**Neurospora crassa NCU04483 (fructose-bisphosphatase)**

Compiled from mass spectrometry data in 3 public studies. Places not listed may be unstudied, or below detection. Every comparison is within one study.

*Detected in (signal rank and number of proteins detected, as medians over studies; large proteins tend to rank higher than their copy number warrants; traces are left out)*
  mycelium | rank 1200 of 3600 (1 study)
  cultured cells | rank 1200 of 3200 (2 studies, 1200 to 1300)
  conidia | rank 1700 of 3600 (1 study)